Title: fbaB Probable fructose-bisphosphate aldolase class 1 in Cupriavidus necator [Q0K4J5]

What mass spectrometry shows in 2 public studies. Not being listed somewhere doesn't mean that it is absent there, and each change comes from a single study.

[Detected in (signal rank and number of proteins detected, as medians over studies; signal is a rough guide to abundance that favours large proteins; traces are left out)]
- cultured cells	#710 of 4100 (1 study)

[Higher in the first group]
- 5% CO2 vs 0.05% CO2 — Cupriavidus necator H16 strain 2071 autotrophic cultures — 4.8x (n=3)

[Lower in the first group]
- dilution rate 0.25 per h vs 0.05 per h, both formate-limited — Cupriavidus necator H16 cells from substrate-limited chemostats — 3.1x (n=4)